**APOBEC3A, DNA dC->dU-editing enzyme APOBEC-3A in Homo sapiens**

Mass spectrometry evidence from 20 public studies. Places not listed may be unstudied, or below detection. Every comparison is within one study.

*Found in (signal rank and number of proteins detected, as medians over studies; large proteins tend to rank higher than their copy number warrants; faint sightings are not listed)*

- ocular surface	rank 120 of 1600 (1 study)
- tear fluid	rank 210 of 2400 (7 studies, 160 to 840)
- intermediate monocytes	rank 970 of 4100 (1 study)
- blood	rank 1500 of 3400 (1 study)
- monocytes	rank 1800 of 3000 (1 study)
- skin organoid epidermis	rank 3300 of 7100 (1 study)
- head and neck squamous cell carcinoma tumor	rank 4300 of 9200 (1 study)
- PANC-1 cells	rank 5200 of 8600 (1 study)

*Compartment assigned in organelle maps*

- nucleus	SGBS preadipocytes

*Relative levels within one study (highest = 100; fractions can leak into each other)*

- soft tissue cancer cell lines 100, urinary tract cancer cells 79, esophagus cancer cell lines 77, endometrium cancer cell lines 63, down to pleura cancer cell lines 27

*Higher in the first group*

- pan-cytokeratin-positive keratinocytes laser-microdissected from FFPE skin biopsies of people | toxic epidermal necrolysis vs healthy skin | quantified only in TEN (n=5)
- early-stage non-small cell lung cancer tumours | squamous cell carcinoma vs adenocarcinoma | 1.5x (n=32)
- surface proteins of human monocyte-derived macrophages differentiated in culture from CD14+ blood monocytes | interferon gamma (M1 polarisation) vs M-CSF-only control | 16x (n=2)
- human monocyte-derived M1 macrophages (M-CSF differentiated, then LPS and IFN-γ for 2 days) | extracellular ORF8 (48 h) vs mock | 1.8x (n=3)

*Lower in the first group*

- human PANC-1 pancreatic cancer cells | RMC-7977 (168 h) vs DMSO | 1.8x (n=3)